Title: ATP5F1A (ATP synthase subunit alpha), Chlorocebus sabaeus

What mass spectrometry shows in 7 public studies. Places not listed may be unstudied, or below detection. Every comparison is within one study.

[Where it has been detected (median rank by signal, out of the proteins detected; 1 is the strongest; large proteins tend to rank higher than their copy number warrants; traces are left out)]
COS-7 cells [#19 of 7900 (1 study)]
Vero E6 cells (Chlorocebus sabaeus with Severe acute respiratory syndrome coronavirus 2) [#40 of 2900 (6 studies, 26 to 150)]
Vero E6 cells [#100 of 5100 (2 studies, 52 to 150)]